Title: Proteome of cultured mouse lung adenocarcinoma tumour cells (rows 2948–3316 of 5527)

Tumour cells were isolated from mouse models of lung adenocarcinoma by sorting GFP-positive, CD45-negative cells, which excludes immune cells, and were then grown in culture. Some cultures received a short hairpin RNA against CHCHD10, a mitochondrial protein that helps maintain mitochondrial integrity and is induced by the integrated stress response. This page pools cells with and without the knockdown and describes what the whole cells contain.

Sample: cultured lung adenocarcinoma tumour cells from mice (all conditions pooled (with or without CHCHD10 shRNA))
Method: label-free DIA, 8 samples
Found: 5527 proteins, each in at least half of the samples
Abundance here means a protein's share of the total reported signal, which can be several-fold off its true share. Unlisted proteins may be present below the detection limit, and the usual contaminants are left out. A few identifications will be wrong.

DnaJ homolog subfamily C member 17 (Dnajc17) [Q91WT4]: 27 ppm; E3 ubiquitin-protein ligase RING1 (Ring1) [O35730]: 27 ppm; Phosphatidylserine decarboxylase proenzyme, mitochondrial (Pisd) [Q8BSF4]: 27 ppm; Uridine diphosphate glucose pyrophosphatase NUDT14 (Nudt14) [Q9D142]: 27 ppm; BAG family molecular chaperone regulator 3 (Bag3) [Q9JLV1]: 27 ppm; RNA-binding protein 26 (Rbm26) [Q6NZN0]: 27 ppm; Nucleus accumbens-associated protein 1 (Nacc1) [Q7TSZ8]: 27 ppm; RNA exonuclease 4 (Rexo4) [Q6PAQ4]: 27 ppm; Gamma-tubulin complex component 4 (Tubgcp4) [Q9D4F8]: 27 ppm; Lysosome-associated membrane glycoprotein 1 (Lamp1) [P11438]: 27 ppm; Exosome complex component CSL4 (Exosc1) [Q9DAA6]: 27 ppm; Sickle tail protein (Skt) [A2AQ25]: 27 ppm; Large ribosomal subunit protein mL43 (Mrpl43) [Q99N89]: 27 ppm; Saccharopine dehydrogenase-like oxidoreductase (Sccpdh) [Q8R127]: 27 ppm; Formin-like protein 2 (Fmnl2) [A2APV2]: 27 ppm.
Twisted gastrulation protein homolog 1 (Twsg1) [Q9EP52]: 27 ppm; Large ribosomal subunit protein mL53 (Mrpl53) [Q9D1H8]: 27 ppm; RNA-binding protein 27 (Rbm27) [Q5SFM8]: 27 ppm; ATP-dependent (S)-NAD(P)H-hydrate dehydratase (Naxd) [Q9CZ42]: 27 ppm; Triokinase/FMN cyclase (Tkfc) [Q8VC30]: 27 ppm; Transcription initiation factor TFIID subunit 10 (Taf10) [Q8K0H5]: 27 ppm; Coiled-coil domain-containing protein 102A (Ccdc102a) [Q3TMW1]: 27 ppm; Cyclin-dependent kinase 13 (Cdk13) [Q69ZA1]: 27 ppm; Ras suppressor protein 1 (Rsu1) [Q01730]: 27 ppm; Ubiquitin carboxyl-terminal hydrolase 4 (Usp4) [P35123]: 26 ppm; Uridine-cytidine kinase 2 (Uck2) [Q99PM9]: 26 ppm; Huntingtin-interacting protein 1-related protein (Hip1r) [Q9JKY5]: 26 ppm; Protein phosphatase 1 regulatory subunit 12C (Ppp1r12c) [Q3UMT1]: 26 ppm; Aftiphilin (Aftph) [Q80WT5]: 26 ppm; Ubiquitin-associated protein 1 (Ubap1) [Q8BH48]: 26 ppm.
Mitochondrial import inner membrane translocase subunit Tim10 B (Timm10b) [Q9WV96]: 26 ppm; Rap1 GTPase-activating protein 1 (Rap1gap) [A2ALS5]: 26 ppm; Acid ceramidase (Asah1) [Q9WV54]: 26 ppm; DENN domain-containing protein 4C (Dennd4c) [A6H8H2]: 26 ppm; Protein LLP homolog (Llph) [Q9D945]: 26 ppm; CLIP-associating protein 2 (Clasp2) [Q8BRT1]: 26 ppm; Coiled-coil domain-containing protein 22 (Ccdc22) [Q9JIG7]: 26 ppm; Protein O-glucosyltransferase 2 (Poglut2) [Q9JHP7]: 26 ppm; Ragulator complex protein LAMTOR2 (Lamtor2) [Q9JHS3]: 26 ppm; HAUS augmin-like complex subunit 1 (Haus1) [Q8BHX1]: 26 ppm; Lysophosphatidylserine lipase ABHD12 (Abhd12) [Q99LR1]: 26 ppm; SR-related and CTD-associated factor 8 (Scaf8) [Q6DID3]: 26 ppm; Protein disulfide isomerase Creld1 (Creld1) [Q91XD7]: 26 ppm; Mitochondrial intermembrane space import and assembly protein 40 (Chchd4) [Q8VEA4]: 26 ppm; Retinol dehydrogenase 10 (Rdh10) [Q8VCH7]: 26 ppm.
Dual specificity protein kinase TTK (Ttk) [P35761]: 26 ppm; COMM domain-containing protein 1 (Commd1) [Q8K4M5]: 26 ppm; Ferritin heavy chain (Fth1) [P09528]: 26 ppm; Casein kinase I isoform delta (Csnk1d) [Q9DC28]: 26 ppm; A-kinase anchor protein 8 (Akap8) [Q9DBR0]: 26 ppm; DNA primase small subunit (Prim1) [P20664]: 26 ppm; Basement membrane-specific heparan sulfate proteoglycan core protein (Hspg2) [Q05793]: 26 ppm; Rho guanine nucleotide exchange factor 17 (Arhgef17) [Q80U35]: 26 ppm; Ferrochelatase, mitochondrial (Fech) [P22315]: 26 ppm; Riboflavin kinase (Rfk) [Q8CFV9]: 26 ppm; Pyrroline-5-carboxylate reductase 1, mitochondrial (Pycr1) [Q922W5]: 26 ppm; Prostaglandin F2 receptor negative regulator (Ptgfrn) [Q9WV91]: 26 ppm; Nucleobindin-2 (Nucb2) [P81117]: 26 ppm; E3 ubiquitin-protein ligase UBR5 (Ubr5) [Q80TP3]: 26 ppm; Large ribosomal subunit protein bL9m (Mrpl9) [Q99N94]: 26 ppm.
Homeobox protein cut-like 1 (Cux1) [P53564]: 26 ppm; Endophilin-B2 (Sh3glb2) [Q8R3V5]: 26 ppm; Prefoldin subunit 5 (Pfdn5) [Q9WU28]: 26 ppm; Sorbin and SH3 domain-containing protein 1 (Sorbs1) [Q62417]: 26 ppm; Protein kinase C beta type (Prkcb) [P68404]: 26 ppm; Centrosomal protein of 97 kDa (Cep97) [Q9CZ62]: 26 ppm; Transforming acidic coiled-coil-containing protein 2 (Tacc2) [Q9JJG0]: 26 ppm; COMM domain-containing protein 2 (Commd2) [Q8BXC6]: 26 ppm; Poly(A) RNA polymerase, mitochondrial (Mtpap) [Q9D0D3]: 26 ppm; Ester hydrolase C11orf54 homolog (Q91V76): 26 ppm; Mitochondrial fission regulator 1 (Mtfr1) [Q99MB2]: 26 ppm; Receptor-type tyrosine-protein phosphatase kappa (Ptprk) [P35822]: 26 ppm; Protein fem-1 homolog B (Fem1b) [Q9Z2G0]: 26 ppm; G protein-coupled receptor kinase 4 (Grk4) [O70291]: 26 ppm; Large ribosomal subunit protein uL2m (Mrpl2) [Q9D773]: 26 ppm.
Kelch-like ECH-associated protein 1 (Keap1) [Q9Z2X8]: 26 ppm; Epidermal growth factor receptor kinase substrate 8-like protein 2 (Eps8l2) [Q99K30]: 26 ppm; Coiled-coil domain-containing protein 93 (Ccdc93) [Q7TQK5]: 26 ppm; Serine-protein kinase ATM (Atm) [Q62388]: 26 ppm; ATPase family gene 2 protein homolog A (Afg2a) [Q3UMC0]: 25 ppm; 3-phosphoinositide-dependent protein kinase 1 (Pdpk1) [Q9Z2A0]: 25 ppm; FHF complex subunit HOOK interacting protein 2A (Fhip2a) [Q8CDM8]: 25 ppm; Serine/threonine-protein kinase RIO1 (Riok1) [Q922Q2]: 25 ppm; Protein LTV1 homolog (Ltv1) [Q6NSQ7]: 25 ppm; Glucosamine 6-phosphate N-acetyltransferase (Gnpnat1) [Q9JK38]: 25 ppm; Nuclear respiratory factor 1 (Nrf1) [Q9WU00]: 25 ppm; G patch domain-containing protein 4 (Gpatch4) [Q3TFK5]: 25 ppm; Alpha-ketoglutarate-dependent dioxygenase FTO (Fto) [Q8BGW1]: 25 ppm; Threonine--tRNA ligase, mitochondrial (Tars2) [Q3UQ84]: 25 ppm; NADH dehydrogenase [ubiquinone] 1 alpha subcomplex subunit 12 (Ndufa12) [Q7TMF3]: 25 ppm.
Obscurin-like protein 1 (Obsl1) [D3YYU8]: 25 ppm; MAP3K12-binding inhibitory protein 1 (Mbip) [Q99LQ1]: 25 ppm; Disabled homolog 2 (Dab2) [P98078]: 25 ppm; Ubiquitin carboxyl-terminal hydrolase 33 (Usp33) [Q8R5K2]: 25 ppm; Vacuolar protein sorting-associated protein 52 homolog (Vps52) [Q8C754]: 25 ppm; TIP41-like protein (Tiprl) [Q8BH58]: 25 ppm; cAMP-dependent protein kinase type II-beta regulatory subunit (Prkar2b) [P31324]: 25 ppm; Protein PAT1 homolog 1 (Patl1) [Q3TC46]: 25 ppm; Cullin-associated NEDD8-dissociated protein 2 (Cand2) [Q6ZQ73]: 25 ppm; Ribosome biogenesis protein NOP53 (Nop53) [Q8BK35]: 25 ppm; THO complex subunit 2 (Thoc2) [B1AZI6]: 25 ppm; Armadillo repeat-containing protein 1 (Armc1) [Q9D7A8]: 25 ppm; CDP-diacylglycerol--glycerol-3-phosphate 3-phosphatidyltransferase, mitochondrial (Pgs1) [Q8BHF7]: 25 ppm; p53 and DNA damage-regulated protein 1 (Pdrg1) [P59048]: 25 ppm; Lipoyl synthase, mitochondrial (Lias) [Q99M04]: 25 ppm.
Metaxin-2 (Mtx2) [O88441]: 25 ppm; Coiled-coil domain-containing protein 97 (Ccdc97) [Q9DBT3]: 25 ppm; Coiled-coil domain-containing protein R3HCC1L (R3hcc1l) [Q8BJM3]: 25 ppm; RNA polymerase II-associated protein 1 (Rpap1) [Q80TE0]: 25 ppm; Electrogenic aspartate/glutamate antiporter SLC25A12, mitochondrial (Slc25a12) [Q8BH59]: 25 ppm; Tetratricopeptide repeat protein 1 (Ttc1) [Q91Z38]: 25 ppm; Keratinocyte-associated transmembrane protein 2 (Kct2) [Q8K201]: 25 ppm; Nuclear receptor coactivator 5 (Ncoa5) [Q91W39]: 25 ppm; Syntaxin-binding protein 3 (Stxbp3) [Q60770]: 25 ppm; Negative elongation factor A (Nelfa) [Q8BG30]: 25 ppm; Heparan sulfate 2-O-sulfotransferase 1 (Hs2st1) [Q8R3H7]: 25 ppm; Probable aminopeptidase NPEPL1 (Npepl1) [Q6NSR8]: 25 ppm; Insulin-like growth factor-binding protein 7 (Igfbp7) [Q61581]: 25 ppm; Calpain-5 (Capn5) [O08688]: 25 ppm; Leucine zipper protein 1 (Luzp1) [Q8R4U7]: 25 ppm.
Periodic tryptophan protein 2 homolog (Pwp2) [Q8BU03]: 25 ppm; Exocyst complex component 5 (Exoc5) [Q3TPX4]: 25 ppm; Queuosine 5'-phosphate N-glycosylase/hydrolase (QNG1) [G3X8U3]: 25 ppm; Cytochrome c oxidase subunit 5A, mitochondrial (Cox5a) [P12787]: 25 ppm; Protein HID1 (Hid1) [Q8R1F6]: 25 ppm; Solute carrier family 12 member 4 (Slc12a4) [Q9JIS8]: 25 ppm; Exocyst complex component 6B (Exoc6b) [A6H5Z3]: 25 ppm; tRNA (adenine(58)-N(1))-methyltransferase non-catalytic subunit TRM6 (Trmt6) [Q8CE96]: 25 ppm; E3 ubiquitin-protein ligase BRE1B (Rnf40) [Q3U319]: 25 ppm; Signal-induced proliferation-associated 1-like protein 3 (Sipa1l3) [G3X9J0]: 25 ppm; UBX domain-containing protein 4 (Ubxn4) [Q8VCH8]: 25 ppm; Zinc finger CCCH domain-containing protein 11A (Zc3h11a) [Q6NZF1]: 25 ppm; DEP domain-containing mTOR-interacting protein (Deptor) [Q570Y9]: 25 ppm; Isochorismatase domain-containing protein 1 (Isoc1) [Q91V64]: 25 ppm; Gamma-adducin (Add3) [Q9QYB5]: 25 ppm.
Mth938 domain-containing protein (Aamdc) [Q8R0P4]: 25 ppm; Methylmalonyl-CoA epimerase, mitochondrial (Mcee) [Q9D1I5]: 25 ppm; Autophagy-related protein 2 homolog B (Atg2b) [Q80XK6]: 25 ppm; Protein phosphatase 1F (Ppm1f) [Q8CGA0]: 25 ppm; Glycerol kinase (Gk) [Q64516]: 24 ppm; Rho GTPase-activating protein 35 (Arhgap35) [Q91YM2]: 24 ppm; Leucine-rich repeat-containing protein 57 (Lrrc57) [Q9D1G5]: 24 ppm; ATP synthase mitochondrial F1 complex assembly factor 2 (Atpaf2) [Q91YY4]: 24 ppm; Cytoplasmic tRNA 2-thiolation protein 1 (Ctu1) [Q99J10]: 24 ppm; Lipoamide acyltransferase component of branched-chain alpha-keto acid dehydrogenase complex, mitochondrial (Dbt) [P53395]: 24 ppm; RNA demethylase ALKBH5 (Alkbh5) [Q3TSG4]: 24 ppm; PALM2-AKAP2 fusion protein (Pakap) [O54931]: 24 ppm; Protein SPT2 homolog (Spty2d1) [Q68FG3]: 24 ppm; Large ribosomal subunit protein uL13m (Mrpl13) [Q9D1P0]: 24 ppm; Mediator of RNA polymerase II transcription subunit 15 (Med15) [Q924H2]: 24 ppm.
CCAAT/enhancer-binding protein beta (Cebpb) [P28033]: 24 ppm; Four and a half LIM domains protein 2 (Fhl2) [O70433]: 24 ppm; CREB-regulated transcription coactivator 2 (Crtc2) [Q3U182]: 24 ppm; Cilia- and flagella-associated protein 20 (Cfap20) [Q8BTU1]: 24 ppm; Protein VAC14 homolog (Vac14) [Q80WQ2]: 24 ppm; GPN-loop GTPase 1 (Gpn1) [Q8VCE2]: 24 ppm; Endoplasmic reticulum aminopeptidase 1 (Erap1) [Q9EQH2]: 24 ppm; Arf-GAP domain and FG repeat-containing protein 2 (Agfg2) [Q80WC7]: 24 ppm; Leucine-rich repeat-containing protein 20 (Lrrc20) [Q8CI70]: 24 ppm; Phosphatase and actin regulator 4 (Phactr4) [Q501J7]: 24 ppm; Interferon-activable protein 205-A (Ifi205a) [Q8CGE8]: 24 ppm; Kinesin-like protein KIF21A (Kif21a) [Q9QXL2]: 24 ppm; Nucleolar protein 9 (Nop9) [Q8BMC4]: 24 ppm; DNA mismatch repair protein Mlh1 (Mlh1) [Q9JK91]: 24 ppm; Disco-interacting protein 2 homolog A (Dip2a) [Q8BWT5]: 24 ppm.
BMP-2-inducible protein kinase (Bmp2k) [Q91Z96]: 24 ppm; Testis-expressed protein 264 homolog (Tex264) [E9Q137]: 24 ppm; Retinoblastoma-binding protein 5 (Rbbp5) [Q8BX09]: 24 ppm; Endothelin-converting enzyme 1 (Ece1) [Q4PZA2]: 24 ppm; Peroxisomal carnitine O-octanoyltransferase (Crot) [Q9DC50]: 24 ppm; 7-methylguanosine phosphate-specific 5'-nucleotidase (Nt5c3b) [Q3UFY7]: 24 ppm; Transforming acidic coiled-coil-containing protein 3 (Tacc3) [Q9JJ11]: 24 ppm; Baculoviral IAP repeat-containing protein 5 (Birc5) [O70201]: 24 ppm; Death-associated protein kinase 3 (Dapk3) [O54784]: 24 ppm; RWD domain-containing protein 4 (Rwdd4) [Q9CPR1]: 24 ppm; AP-2 complex subunit sigma (Ap2s1) [P62743]: 24 ppm; Complement component receptor 1-like protein (Cr1l) [Q64735]: 24 ppm; Neurabin-2 (Ppp1r9b) [Q6R891]: 24 ppm; Spermatogenesis-associated serine-rich protein 2 (Spats2) [Q8K1N4]: 24 ppm; Anaphase-promoting complex subunit 7 (Anapc7) [Q9WVM3]: 24 ppm.
Exocyst complex component 4 (Exoc4) [O35382]: 24 ppm; Cell death regulator Aven (Aven) [Q9D9K3]: 24 ppm; SOSS complex subunit C (Inip) [Q3TXT3]: 24 ppm; Lariat debranching enzyme (Dbr1) [Q923B1]: 24 ppm; Abasic site processing protein HMCES (Hmces) [Q8R1M0]: 24 ppm; Integrin alpha-5 (Itga5) [P11688]: 24 ppm; Ankyrin repeat and SOCS box protein 6 (Asb6) [Q91ZU1]: 24 ppm; ETS domain-containing transcription factor ERF (Erf) [P70459]: 24 ppm; Nucleolar and spindle-associated protein 1 (Nusap1) [Q9ERH4]: 24 ppm; Neurochondrin (Ncdn) [Q9Z0E0]: 24 ppm; Beta-centractin (Actr1b) [Q8R5C5]: 24 ppm; Kinesin-like protein KIF22 (Kif22) [Q3V300]: 23 ppm; Splicing factor, suppressor of white-apricot homolog (Sfswap) [Q3USH5]: 23 ppm; SWI/SNF-related matrix-associated actin-dependent regulator of chromatin subfamily A containing DEAD/H box 1 (Smarcad1) [Q04692]: 23 ppm; Ribonuclease P protein subunit p38 (Rpp38) [Q80UU2]: 23 ppm.
Proteasome maturation protein (Pomp) [Q9CQT5]: 23 ppm; Protein pelota homolog (Pelo) [Q80X73]: 23 ppm; Fibulin-2 (Fbln2) [P37889]: 23 ppm; Nipped-B-like protein (Nipbl) [Q6KCD5]: 23 ppm; Vacuolar protein sorting-associated protein 16 homolog (Vps16) [Q920Q4]: 23 ppm; Prenylcysteine oxidase 1-like (Pcyox1l) [Q8C7K6]: 23 ppm; E3 SUMO-protein ligase NSE2 (Nsmce2) [Q91VT1]: 23 ppm; Protein LZIC (Lzic) [Q8K3C3]: 23 ppm; Carbonic anhydrase-related protein (Ca8) [P28651]: 23 ppm; Armadillo repeat-containing protein 6 (Armc6) [Q8BNU0]: 23 ppm; PCI domain-containing protein 2 (Pcid2) [Q8BFV2]: 23 ppm; ATP-dependent DNA helicase DDX31 (Ddx31) [Q6NZQ2]: 23 ppm; Maleylacetoacetate isomerase (Gstz1) [Q9WVL0]: 23 ppm; Syntaxin-5 (Stx5) [Q8K1E0]: 23 ppm; HAUS augmin-like complex subunit 8 (Haus8) [Q99L00]: 23 ppm.
DNA-directed RNA polymerase I subunit RPA49 (Polr1e) [Q8K202]: 23 ppm; Anoctamin-6 (Ano6) [Q6P9J9]: 23 ppm; Dolichyl-phosphate beta-glucosyltransferase (Alg5) [Q9DB25]: 23 ppm; N-acetylglucosamine-6-sulfatase (Gns) [Q8BFR4]: 23 ppm; Mediator of RNA polymerase II transcription subunit 20 (Med20) [Q9R0X0]: 23 ppm; FYVE and coiled-coil domain-containing protein 1 (Fyco1) [Q8VDC1]: 23 ppm; Interferon regulatory factor 2-binding protein 1 (Irf2bp1) [Q8R3Y8]: 23 ppm; Exocyst complex component 1 (Exoc1) [Q8R3S6]: 23 ppm; Zinc finger MYM-type protein 2 (Zmym2) [Q9CU65]: 23 ppm; Integrator complex subunit 5 (Ints5) [Q8CHT3]: 23 ppm; Pleckstrin homology-like domain family B member 1 (Phldb1) [Q6PDH0]: 23 ppm; Beta-arrestin-2 (Arrb2) [Q91YI4]: 23 ppm; Immunity-related GTPase family M protein 1 (Irgm1) [Q60766]: 23 ppm; Ubiquitin carboxyl-terminal hydrolase 36 (Usp36) [B1AQJ2]: 23 ppm; Protein PIMREG (Pimreg) [Q8BFY7]: 23 ppm.
Alpha-2-macroglobulin receptor-associated protein (Lrpap1) [P55302]: 23 ppm; sn-1-specific diacylglycerol lipase ABHD11 (Abhd11) [Q8K4F5]: 23 ppm; Tyrosine-protein kinase JAK1 (Jak1) [P52332]: 23 ppm; Histidine--tRNA ligase, mitochondrial (Hars2) [Q99KK9]: 23 ppm; Prenylcysteine oxidase 1 (Pcyox1) [Q9CQF9]: 23 ppm; ATP-binding cassette sub-family F member 3 (Abcf3) [Q8K268]: 23 ppm; Integrator complex subunit 1 (Ints1) [Q6P4S8]: 23 ppm; RNA polymerase II subunit A C-terminal domain phosphatase (Ctdp1) [Q7TSG2]: 23 ppm; E3 ubiquitin-protein ligase MGRN1 (Mgrn1) [Q9D074]: 23 ppm; Forkhead box protein K1 (Foxk1) [P42128]: 23 ppm; LIM domain-containing protein 1 (Limd1) [Q9QXD8]: 23 ppm; Protein 4.1 (Epb41) [P48193]: 23 ppm; Serine hydrolase BPHL (Bphl) [Q8R164]: 23 ppm; Stromal interaction molecule 2 (Stim2) [P83093]: 23 ppm; COP9 signalosome complex subunit 3 (Cops3) [O88543]: 23 ppm.
Segment polarity protein dishevelled homolog DVL-2 (Dvl2) [Q60838]: 23 ppm; Chloride channel CLIC-like protein 1 (Clcc1) [Q99LI2]: 23 ppm; Large ribosomal subunit protein uL24m (Mrpl24) [Q9CQ06]: 23 ppm; 3-hydroxyisobutyrate dehydrogenase, mitochondrial (Hibadh) [Q99L13]: 23 ppm; Engulfment and cell motility protein 1 (Elmo1) [Q8BPU7]: 23 ppm; TBC1 domain family member 22A (Tbc1d22a) [Q8R5A6]: 23 ppm; Protein unc-45 homolog A (Unc45a) [Q99KD5]: 23 ppm; Cyclin-dependent kinase 12 (Cdk12) [Q14AX6]: 23 ppm; RAC-gamma serine/threonine-protein kinase (Akt3) [Q9WUA6]: 23 ppm; Regulation of nuclear pre-mRNA domain-containing protein 2 (Rprd2) [Q6NXI6]: 23 ppm; Kinesin-associated protein 3 (Kifap3) [P70188]: 23 ppm; Hyaluronan mediated motility receptor (Hmmr) [Q00547]: 23 ppm; Splicing factor C9orf78 homolog (Q3TQI7): 23 ppm; Legumain (Lgmn) [O89017]: 22 ppm; Host cell factor 2 (Hcfc2) [Q9D968]: 22 ppm.
NIF3-like protein 1 (Nif3l1) [Q9EQ80]: 22 ppm; Sorting nexin-7 (Snx7) [Q9CY18]: 22 ppm; Caspase recruitment domain-containing protein 19 (Card19) [Q9D1I2]: 22 ppm; WD and tetratricopeptide repeats protein 1 (Wdtc1) [Q80ZK9]: 22 ppm; Golgi-associated PDZ and coiled-coil motif-containing protein (Gopc) [Q8BH60]: 22 ppm; Protein PALS1 (Pals1) [Q9JLB2]: 22 ppm; U3 small nucleolar ribonucleoprotein protein IMP3 (Imp3) [Q921Y2]: 22 ppm; Protein odr-4 homolog (Odr4) [Q4PJX1]: 22 ppm; Chaperone Ric-8A (Ric8a) [Q3TIR3]: 22 ppm; GPI-anchor transamidase component GPAA1 (Gpaa1) [Q9WTK3]: 22 ppm; E3 ubiquitin-protein ligase Itchy (Itch) [Q8C863]: 22 ppm; Mitochondrial inner membrane m-AAA protease component AFG3L1 (Afg3l1) [Q920A7]: 22 ppm; Alpha-methylacyl-CoA racemase (Amacr) [O09174]: 22 ppm; Pleckstrin homology domain-containing family F member 1 (Plekhf1) [Q3TB82]: 22 ppm; Origin recognition complex subunit 6 (Orc6) [Q9WUJ8]: 22 ppm.
mRNA-capping enzyme (Rngtt) [O55236]: 22 ppm; Mediator of RNA polymerase II transcription subunit 24 (Med24) [Q99K74]: 22 ppm; Signal-induced proliferation-associated protein 1 (Sipa1) [P46062]: 22 ppm; Tyrosyl-DNA phosphodiesterase 2 (Tdp2) [Q9JJX7]: 22 ppm; Phosphatidylinositol 4,5-bisphosphate 3-kinase catalytic subunit beta isoform (Pik3cb) [Q8BTI9]: 22 ppm; SURP and G-patch domain-containing protein 1 (Sugp1) [Q8CH02]: 22 ppm; Caveolin-2 (Cav2) [Q9WVC3]: 22 ppm; NADH dehydrogenase [ubiquinone] 1 beta subcomplex subunit 5, mitochondrial (Ndufb5) [Q9CQH3]: 22 ppm; 3-oxoacyl-[acyl-carrier-protein] synthase, mitochondrial (Oxsm) [Q9D404]: 22 ppm; Superkiller complex protein 3 (Skic3) [F8VPK0]: 22 ppm; Dual specificity mitogen-activated protein kinase kinase 2 (Map2k2) [Q63932]: 22 ppm; Integrator complex subunit 9 (Ints9) [Q8K114]: 22 ppm; Zinc finger C2HC domain-containing protein 1A (Zc2hc1a) [Q8BJH1]: 22 ppm; Beta-catenin-like protein 1 (Ctnnbl1) [Q9CWL8]: 22 ppm; Male-enhanced antigen 1 (Mea1) [Q64327]: 22 ppm.
WD repeat and HMG-box DNA-binding protein 1 (Wdhd1) [P59328]: 22 ppm; Growth factor receptor-bound protein 7 (Grb7) [Q03160]: 22 ppm; E3 SUMO-protein ligase PIAS1 (Pias1) [O88907]: 22 ppm; Metal-response element-binding transcription factor 2 (Mtf2) [Q02395]: 22 ppm; SNARE-associated protein Snapin (Snapin) [Q9Z266]: 22 ppm; Dynactin subunit 3 (Dctn3) [Q9Z0Y1]: 22 ppm; Cdc42 effector protein 1 (Cdc42ep1) [Q91W92]: 22 ppm; Pericentriolar material 1 protein (Pcm1) [Q9R0L6]: 22 ppm; Phosphofurin acidic cluster sorting protein 1 (Pacs1) [Q8K212]: 22 ppm; GPI-anchor transamidase component PIGS (Pigs) [Q6PD26]: 22 ppm; E3 ubiquitin-protein ligase AMFR (Amfr) [Q9R049]: 22 ppm; Exopolyphosphatase PRUNE1 (Prune1) [Q8BIW1]: 22 ppm; RILP-like protein 2 (Rilpl2) [Q99LE1]: 22 ppm; Vesicle-associated membrane protein 7 (Vamp7) [P70280]: 22 ppm; Bifunctional polynucleotide phosphatase/kinase (Pnkp) [Q9JLV6]: 22 ppm.
F-BAR and double SH3 domains protein 2 (Fchsd2) [Q3USJ8]: 22 ppm; Ubiquitin-conjugating enzyme E2 Q2 (Ube2q2) [Q8K2Z8]: 22 ppm; NudC domain-containing protein 2 (Nudcd2) [Q9CQ48]: 22 ppm; Casein kinase I isoform gamma-1 (Csnk1g1) [Q8BTH8]: 22 ppm; Pre-mRNA-splicing factor SYF1 (Xab2) [Q9DCD2]: 22 ppm; Glutathione synthetase (Gss) [P51855]: 22 ppm; DNA excision repair protein ERCC-6-like (Ercc6l) [Q8BHK9]: 22 ppm; Transcription initiation factor TFIID subunit 5 (Taf5) [Q8C092]: 22 ppm; Tubby-related protein 3 (Tulp3) [O88413]: 22 ppm; Elongator complex protein 4 (Elp4) [Q9ER73]: 22 ppm; Chromodomain-helicase-DNA-binding protein 1 (Chd1) [P40201]: 22 ppm; Nibrin (Nbn) [Q9R207]: 22 ppm; Vacuolar protein sorting-associated protein 11 homolog (Vps11) [Q91W86]: 22 ppm; Adenylyltransferase and sulfurtransferase MOCS3 (Mocs3) [A2BDX3]: 21 ppm; CST complex subunit TEN1 (Ten1) [Q9D7K2]: 21 ppm.
ATPase family AAA domain-containing protein 2 (Atad2) [Q8CDM1]: 21 ppm; Negative elongation factor D (Nelfcd) [Q922L6]: 21 ppm; PHD finger protein 23 (Phf23) [Q8BSN5]: 21 ppm; Gamma-enolase (Eno2) [P17183]: 21 ppm; Active regulator of SIRT1 (Rps19bp1) [Q8C6B9]: 21 ppm; Paladin (Pald1) [P70261]: 21 ppm; DNA/RNA-binding protein KIN17 (Kin) [Q8K339]: 21 ppm; Little elongation complex subunit 1 (Ice1) [E9Q286]: 21 ppm; Dihydroorotate dehydrogenase (quinone), mitochondrial (Dhodh) [O35435]: 21 ppm; ATPase MORC2A (Morc2a) [Q69ZX6]: 21 ppm; Interferon-stimulated gene 20 kDa protein (Isg20) [Q9JL16]: 21 ppm; V-type proton ATPase subunit S1 (Atp6ap1) [Q9R1Q9]: 21 ppm; Dynein axonemal assembly factor 5 (Dnaaf5) [B9EJR8]: 21 ppm; Periplakin (Ppl) [Q9R269]: 21 ppm; Aurora kinase A (Aurka) [P97477]: 21 ppm.
SLIT-ROBO Rho GTPase-activating protein 2 (Srgap2) [Q91Z67]: 21 ppm; CDKN2AIP N-terminal-like protein (Cdkn2aipnl) [Q9D211]: 21 ppm; Serine/threonine-protein phosphatase 1 regulatory subunit 10 (Ppp1r10) [Q80W00]: 21 ppm; Cell surface hyaluronidase (Cemip2) [Q5FWI3]: 21 ppm; Nucleolar GTP-binding protein 2 (Gnl2) [Q99LH1]: 21 ppm; Probable cytosolic iron-sulfur protein assembly protein CIAO1 (Ciao1) [Q99KN2]: 21 ppm; Vacuolar protein sorting-associated protein VTA1 homolog (Vta1) [Q9CR26]: 21 ppm; Inositol-tetrakisphosphate 1-kinase (Itpk1) [Q8BYN3]: 21 ppm; HEAT repeat-containing protein 5A (Heatr5a) [Q5PRF0]: 21 ppm; Ubiquitin-conjugating enzyme E2 variant 3 (Uevld) [Q3U1V6]: 21 ppm; Very-long-chain (3R)-3-hydroxyacyl-CoA dehydratase 3 (Hacd3) [Q8K2C9]: 21 ppm; Alpha-(1,6)-fucosyltransferase (Fut8) [Q9WTS2]: 21 ppm; Enoyl-[acyl-carrier-protein] reductase, mitochondrial (Mecr) [Q9DCS3]: 21 ppm; Ankyrin-2 (Ank2) [Q8C8R3]: 21 ppm; Pogo transposable element with ZNF domain (Pogz) [Q8BZH4]: 21 ppm.
Glutaredoxin-related protein 5, mitochondrial (Glrx5) [Q80Y14]: 21 ppm; Nucleic acid dioxygenase ALKBH1 (Alkbh1) [P0CB42]: 21 ppm; WD repeat-containing protein 37 (Wdr37) [Q8CBE3]: 21 ppm; CCR4-NOT transcription complex subunit 4 (Cnot4) [Q8BT14]: 21 ppm; tRNA (guanine(27)-N(2))-dimethyltransferase (Trmt1l) [A2RSY6]: 21 ppm; Mitochondrial Rho GTPase 2 (Rhot2) [Q8JZN7]: 21 ppm; Arf-GAP with Rho-GAP domain, ANK repeat and PH domain-containing protein 1 (Arap1) [Q4LDD4]: 21 ppm; Mitochondrial import inner membrane translocase subunit Tim10 (Timm10) [P62073]: 21 ppm; FAST kinase domain-containing protein 2, mitochondrial (Fastkd2) [Q922E6]: 21 ppm; Lysine-rich nucleolar protein 1 (Knop1) [Q9Z2Q2]: 21 ppm; Acyl-coenzyme A thioesterase 2, mitochondrial (Acot2) [Q9QYR9]: 21 ppm; Transformer-2 protein homolog alpha (Tra2a) [Q6PFR5]: 21 ppm; Heat shock factor protein 1 (Hsf1) [P38532]: 21 ppm; RNA-binding protein Musashi homolog 1 (Msi1) [Q61474]: 21 ppm; tRNA N(3)-cytidine methyltransferase METTL2 (Mettl2) [Q8BMK1]: 21 ppm.
Xaa-Pro aminopeptidase 3 (Xpnpep3) [B7ZMP1]: 21 ppm; Serum paraoxonase/lactonase 3 (Pon3) [Q62087]: 21 ppm; Guanine nucleotide-binding protein-like 3-like protein (Gnl3l) [Q6PGG6]: 21 ppm; Mediator of RNA polymerase II transcription subunit 16 (Med16) [Q6PGF3]: 21 ppm; Conserved oligomeric Golgi complex subunit 3 (Cog3) [Q8CI04]: 21 ppm; E3 ubiquitin-protein ligase listerin (Ltn1) [Q6A009]: 21 ppm; Methylmalonyl-CoA mutase, mitochondrial (Mmut) [P16332]: 21 ppm; Mitochondrial chaperone BCS1 (Bcs1l) [Q9CZP5]: 21 ppm; Disco-interacting protein 2 homolog B (Dip2b) [Q3UH60]: 21 ppm.